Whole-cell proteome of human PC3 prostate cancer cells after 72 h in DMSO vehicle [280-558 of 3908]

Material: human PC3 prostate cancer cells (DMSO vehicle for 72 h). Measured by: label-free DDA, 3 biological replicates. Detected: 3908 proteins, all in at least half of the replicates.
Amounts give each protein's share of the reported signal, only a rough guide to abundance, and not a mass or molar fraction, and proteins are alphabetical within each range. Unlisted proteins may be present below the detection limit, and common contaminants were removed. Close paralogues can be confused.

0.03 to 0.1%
ATP-binding cassette sub-family E member 1 (ABCE1); Very long-chain specific acyl-CoA dehydrogenase, mitochondrial (ACADVL); Acetyl-CoA acetyltransferase, mitochondrial (ACAT1); Aconitate hydratase, mitochondrial (ACO2); Cytosolic acyl coenzyme A thioester hydrolase (ACOT7); Peroxisomal acyl-coenzyme A oxidase 1 (ACOX1); Alpha-actinin-4 (ACTN4); Actin-related protein 3 (ACTR3); Delta-1-pyrroline-5-carboxylate synthase (ALDH18A1); Alpha-aminoadipic semialdehyde dehydrogenase (ALDH7A1); THO complex subunit 4 (ALYREF); Acidic leucine-rich nuclear phosphoprotein 32 family member A (ANP32A); Annexin A3 (ANXA3); AP-2 complex subunit mu (AP2M1); DNA repair nuclease/redox regulator APEX1 (APEX1); Apoptosis inhibitor 5 (API5).
Adipocyte plasma membrane-associated protein (APMAP); Rho GDP-dissociation inhibitor 1 (ARHGDIA); ADP-ribosylation factor-like protein 1 (ARL1); Actin-related protein 2/3 complex subunit 2 (ARPC2); Actin-related protein 2/3 complex subunit 4 (ARPC4); ATPase family AAA domain-containing protein 3A (ATAD3A); Atlastin-3 (ATL3); Sodium/potassium-transporting ATPase subunit alpha-1 (ATP1A1); Sarcoplasmic/endoplasmic reticulum calcium ATPase 2 (ATP2A2); ATP synthase F(1) complex subunit gamma, mitochondrial (ATP5F1C); eIF5-mimic protein 2 (BZW1); Calcyclin-binding protein (CACYBP); Calmodulin-3 (CALM3); Calumenin (CALU); Adenylyl cyclase-associated protein 1 (CAP1); Calpain-1 catalytic subunit (CAPN1).
Calpain-2 catalytic subunit (CAPN2); Calpain small subunit 1 (CAPNS1); F-actin-capping protein subunit alpha-1 (CAPZA1); F-actin-capping protein subunit beta (CAPZB); Catalase (CAT); Carbonyl reductase [NADPH] 1 (CBR1); CD44 antigen (CD44); Cyclin-dependent kinase 1 (CDK1); Collagen alpha-1(VI) chain (COL6A1); Coatomer subunit beta (COPB1); Coatomer subunit beta' (COPB2); Coronin-1C (CORO1C); Cytochrome c oxidase subunit 4 isoform 1, mitochondrial (COX4I1); Copine-1 (CPNE1); Copine-3 (CPNE3); Catenin beta-1 (CTNNB1).
Catenin delta-1 (CTNND1); CTP synthase 1 (CTPS1); Cytochrome c1, heme protein, mitochondrial (CYC1); CYFIP-related Rac1 interactor B (CYRIB); ATP-dependent RNA helicase DDX1 (DDX1); Probable ATP-dependent RNA helicase DDX17 (DDX17); Protein DEK (DEK); ATP-dependent RNA helicase DHX15 (DHX15); ATP-dependent RNA helicase DHX30 (DHX30); Dihydrolipoyl dehydrogenase, mitochondrial (DLD); DnaJ homolog subfamily A member 1 (DNAJA1); Dynamin-2 (DNM2); Protein dpy-30 homolog (DPY30); Destrin (DSTN); Thymidylate kinase (DTYMK); Enoyl-CoA hydratase, mitochondrial (ECHS1).
EF-hand domain-containing protein D2 (EFHD2); 116 kDa U5 small nuclear ribonucleoprotein component (EFTUD2); EH domain-containing protein 1 (EHD1); Eukaryotic translation initiation factor 2 subunit 2 (EIF2S2); Eukaryotic translation initiation factor 3 subunit E (EIF3E); Eukaryotic translation initiation factor 3 subunit F (EIF3F); Eukaryotic translation initiation factor 3 subunit H (EIF3H); Eukaryotic translation initiation factor 3 subunit I (EIF3I); Eukaryotic translation initiation factor 3 subunit L (EIF3L); Eukaryotic translation initiation factor 3 subunit M (EIF3M); Eukaryotic initiation factor 4A-III (EIF4A3); Eukaryotic translation initiation factor 4 gamma 2 (EIF4G2); Eukaryotic translation initiation factor 5 (EIF5); Eukaryotic translation initiation factor 5B (EIF5B); ELAV-like protein 1 (ELAVL1); ER membrane protein complex subunit 1 (EMC1).
Ephrin type-A receptor 2 (EPHA2); Enhancer of rudimentary homolog (ERH); ERO1-like protein alpha (ERO1A); Endoplasmic reticulum resident protein 29 (ERP29); Eukaryotic peptide chain release factor subunit 1 (ETF1); Ezrin (EZR); Phenylalanine--tRNA ligase beta subunit (FARSB); Ubiquitin-like FUBI-ribosomal protein eS30 fusion protein (FAU); Peptidyl-prolyl cis-trans isomerase FKBP1A (FKBP1A); Peptidyl-prolyl cis-trans isomerase FKBP3 (FKBP3); Peptidyl-prolyl cis-trans isomerase FKBP4 (FKBP4); Far upstream element-binding protein 1 (FUBP1); RNA-binding protein FUS (FUS); RNA-binding protein FXR1 (FXR1); Glycine--tRNA ligase (GARS1); ATPase GET3 (GET3).
Lactoylglutathione lyase (GLO1); Glutaminase kidney isoform, mitochondrial (GLS); GMP synthase [glutamine-hydrolyzing] (GMPS); Guanine nucleotide-binding protein G(i) subunit alpha-2 (GNAI2); Guanine nucleotide-binding protein G(I)/G(S)/G(T) subunit beta-2 (GNB2); Aspartate aminotransferase, mitochondrial (GOT2); General transcription factor II-I (GTF2I); Histone H3.1 (H3C1); Trifunctional enzyme subunit beta, mitochondrial (HADHB); Vigilin (HDLBP); Heterogeneous nuclear ribonucleoprotein A/B (HNRNPAB); Heterogeneous nuclear ribonucleoproteins C1/C2 (HNRNPC); Heterogeneous nuclear ribonucleoprotein D0 (HNRNPD); Heterogeneous nuclear ribonucleoprotein F (HNRNPF); Heterochromatin protein 1-binding protein 3 (HP1BP3); Peroxisomal multifunctional enzyme type 2 (HSD17B4).
Heat shock 70 kDa protein 4 (HSPA4); E3 ubiquitin-protein ligase HUWE1 (HUWE1); Isoleucine--tRNA ligase, cytoplasmic (IARS1); Isoleucine--tRNA ligase, mitochondrial (IARS2); Isocitrate dehydrogenase [NADP] cytoplasmic (IDH1); MICOS complex subunit MIC60 (IMMT); Inverted formin-2 (INF2); Importin-4 (IPO4); Integrin alpha-2 (ITGA2); Integrin alpha-3 (ITGA3); Integrin alpha-6 (ITGA6); Lysine--tRNA ligase (KARS1); Importin subunit alpha-7 (KPNA6); Kinectin (KTN1); Leucine--tRNA ligase, cytoplasmic (LARS1); Plastin-2 (LCP1).
Vesicular integral-membrane protein VIP36 (LMAN2); LIM domain only protein 7 (LMO7); Lon protease homolog, mitochondrial (LONP1); Mesencephalic astrocyte-derived neurotrophic factor (MANF); Methionine--tRNA ligase, cytoplasmic (MARS1); DNA replication licensing factor MCM2 (MCM2); DNA replication licensing factor MCM3 (MCM3); DNA replication licensing factor MCM4 (MCM4); DNA replication licensing factor MCM5 (MCM5); DNA replication licensing factor MCM6 (MCM6); DNA replication licensing factor MCM7 (MCM7); Malate dehydrogenase, cytoplasmic (MDH1); Macrophage migration inhibitory factor (MIF); Large ribosomal subunit protein bL12m (MRPL12); Mitochondrial carrier homolog 2 (MTCH2); Myosin light polypeptide 6 (MYL6).
Unconventional myosin-Ib (MYO1B); Nascent polypeptide-associated complex subunit alpha, muscle-specific form (NACA); Nicotinamide phosphoribosyltransferase (NAMPT); Neutral cholesterol ester hydrolase 1 (NCEH1); Non-POU domain-containing octamer-binding protein (NONO); Nuclear pore complex protein Nup155 (NUP155); Nuclear pore complex protein Nup205 (NUP205); Nuclear transport factor 2 (NUTF2); 2-oxoglutarate dehydrogenase complex component E1 (OGDH); Obg-like ATPase 1 (OLA1); Dynamin-like GTPase OPA1, mitochondrial (OPA1); Prolyl 4-hydroxylase subunit alpha-1 (P4HA1); Serine/threonine-protein kinase PAK 2 (PAK2); Parkinson disease protein 7 (PARK7); Proliferating cell nuclear antigen (PCNA); PDZ and LIM domain protein 1 (PDLIM1).
Phosphatidylethanolamine-binding protein 1 (PEBP1); 6-phosphogluconate dehydrogenase, decarboxylating (PGD); D-3-phosphoglycerate dehydrogenase (PHGDH); Perilipin-3 (PLIN3); Polyribonucleotide nucleotidyltransferase 1, mitochondrial (PNPT1); Podocalyxin (PODXL); Ribonucleases P/MRP protein subunit POP1 (POP1); Serine/threonine-protein phosphatase PP1-gamma catalytic subunit (PPP1CC); Thioredoxin-dependent peroxide reductase, mitochondrial (PRDX3); cAMP-dependent protein kinase type I-alpha regulatory subunit (PRKAR1A); Protein arginine N-methyltransferase 5 (PRMT5); Pre-mRNA-processing-splicing factor 8 (PRPF8); Ribose-phosphate pyrophosphokinase 1 (PRPS1); Prosaposin (PSAP); Proteasome subunit alpha type-1 (PSMA1); Proteasome subunit alpha type-6 (PSMA6).
Proteasome subunit alpha type-7 (PSMA7); 26S proteasome regulatory subunit 7 (PSMC2); 26S proteasome regulatory subunit 6A (PSMC3); 26S proteasome regulatory subunit 6B (PSMC4); 26S proteasome regulatory subunit 10B (PSMC6); 26S proteasome non-ATPase regulatory subunit 11 (PSMD11); 26S proteasome non-ATPase regulatory subunit 13 (PSMD13); 26S proteasome non-ATPase regulatory subunit 7 (PSMD7); Proteasome activator complex subunit 1 (PSME1); Proteasome activator complex subunit 2 (PSME2); Poly(U)-binding-splicing factor PUF60 (PUF60); Paxillin (PXN); Glycogen phosphorylase, liver form (PYGL); Ras-related protein Rab-11B (RAB11B); Ras-related C3 botulinum toxin substrate 2 (RAC2); E3 SUMO-protein ligase RanBP2 (RANBP2).
Ran GTPase-activating protein 1 (RANGAP1); Ras-related protein Rap-1b (RAP1B); RNA-binding protein 14 (RBM14); RNA-binding protein 25 (RBM25); RNA-binding protein 3 (RBM3); Regulator of chromosome condensation (RCC1); Protein RCC2 (RCC2); Rho-related GTP-binding protein RhoC (RHOC); Ribonuclease inhibitor (RNH1); Large ribosomal subunit protein uL13 (RPL13A); Large ribosomal subunit protein eL15 (RPL15); Large ribosomal subunit protein uL22 (RPL17); Large ribosomal subunit protein eL20 (RPL18A); Large ribosomal subunit protein eL21 (RPL21); Large ribosomal subunit protein uL23 (RPL23A); Large ribosomal subunit protein uL3 (RPL3).
Large ribosomal subunit protein eL36 (RPL36); Large ribosomal subunit protein eL38 (RPL38); Large ribosomal subunit protein uL2 (RPL8); Small ribosomal subunit protein uS17 (RPS11); Small ribosomal subunit protein uS11 (RPS14); Small ribosomal subunit protein eS21 (RPS21); Small ribosomal subunit protein uS12 (RPS23); Small ribosomal subunit protein eS24 (RPS24); Small ribosomal subunit protein uS7 (RPS5); Ribonucleoside-diphosphate reductase large subunit (RRM1); Ribosomal L1 domain-containing protein 1 (RSL1D1); RNA-splicing ligase RtcB homolog (RTCB); RuvB-like 1 (RUVBL1); RuvB-like 2 (RUVBL2); Protein S100-A11 (S100A11); Small COPII coat GTPase SAR1A (SAR1A).
Saccharopine dehydrogenase-like oxidoreductase (SCCPDH); Sterol carrier protein 2 (SCP2); Succinate dehydrogenase [ubiquinone] flavoprotein subunit, mitochondrial (SDHA); Protein transport protein Sec23A (SEC23A); Septin-11 (SEPTIN11); Septin-2 (SEPTIN2); Septin-9 (SEPTIN9); Serpin H1 (SERPINH1); Protein SET (SET); Splicing factor 3B subunit 1 (SF3B1); Splicing factor 3B subunit 3 (SF3B3); Splicing factor, proline- and glutamine-rich (SFPQ); Electrogenic aspartate/glutamate antiporter SLC25A13, mitochondrial (SLC25A13); SRA stem-loop-interacting RNA-binding protein, mitochondrial (SLIRP); Small nuclear ribonucleoprotein Sm D1 (SNRPD1); Signal recognition particle subunit SRP72 (SRP72).
Serine/arginine repetitive matrix protein 2 (SRRM2); Serine/arginine-rich splicing factor 3 (SRSF3); Serine/arginine-rich splicing factor 5 (SRSF5); Lupus La protein (SSB); FACT complex subunit SSRP1 (SSRP1); Threonine--tRNA ligase 1, cytoplasmic (TARS1); Lamina-associated polypeptide 2, isoform alpha (TMPO); Thioredoxin-related transmembrane protein 1 (TMX1); Mitochondrial import receptor subunit TOM34 (TOMM34); Mitochondrial import receptor subunit TOM70 (TOMM70); DNA topoisomerase 1 (TOP1); Tumor protein D52 (TPD52); Tumor protein D54 (TPD52L2); Tropomyosin alpha-3 chain (TPM3); Translationally-controlled tumor protein (TPT1); Heat shock protein 75 kDa, mitochondrial (TRAP1).
E3 ubiquitin/ISG15 ligase TRIM25 (TRIM25); E3 ubiquitin-protein ligase TRIM56 (TRIM56); Thioredoxin (TXN); Thioredoxin domain-containing protein 17 (TXNDC17); Thioredoxin domain-containing protein 5 (TXNDC5); Splicing factor U2AF 65 kDa subunit (U2AF2); UDP-N-acetylhexosamine pyrophosphorylase (UAP1); Ubiquitin-like modifier-activating enzyme 6 (UBA6); Ubiquitin-conjugating enzyme E2 N (UBE2N); E3 ubiquitin-protein ligase UBR4 (UBR4); UDP-glucose 6-dehydrogenase (UGDH); Regulator of nonsense transcripts 1 (UPF1); Cytochrome b-c1 complex subunit 1, mitochondrial (UQCRC1); Cytochrome b-c1 complex subunit 2, mitochondrial (UQCRC2); Ubiquitin carboxyl-terminal hydrolase 14 (USP14); Vesicle-associated membrane protein-associated protein A (VAPA).
Valine--tRNA ligase (VARS1); Vacuolar protein sorting-associated protein 35 (VPS35); WD repeat-containing protein 1 (WDR1); Y-box-binding protein 1 (YBX1); 14-3-3 protein beta/alpha (YWHAB); 14-3-3 protein epsilon (YWHAE); Zyxin (ZYX).